## Uncharacterized protein (FOXK2), Gallus gallus [F1NNS0]

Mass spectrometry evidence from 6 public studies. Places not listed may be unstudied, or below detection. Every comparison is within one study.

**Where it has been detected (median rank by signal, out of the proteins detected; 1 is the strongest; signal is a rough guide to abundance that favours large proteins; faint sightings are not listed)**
* bursa of Fabricius (Gallus gallus with Reticuloendotheliosis virus)	rank 2200 of 5600 (1 study)
* chondrogenic micromass culture	rank 2600 of 5900 (1 study)
* DT40 cells	rank 3500 of 6100 (1 study)
* brain	rank 4100 of 6300 (1 study)

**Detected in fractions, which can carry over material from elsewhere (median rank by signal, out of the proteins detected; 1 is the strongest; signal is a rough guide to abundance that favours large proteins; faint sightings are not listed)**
* DT40 cells, chromatin	rank 1400 of 5700 (1 study)

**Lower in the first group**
* day 6 vs day 1 of chondrogenic culture, in chondrogenic micromass cultures from chicken embryonic limb bud chondroprogenitor cells: 1.6× (n=3)

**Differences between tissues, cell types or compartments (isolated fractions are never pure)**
* migrasomes (collagen) vs cell body, in Gallus gallus embryo cells: 2.7× lower (n=3)
* migrasomes (trypsin) vs cell body, in Gallus gallus embryo cells: 3.1× lower (n=2)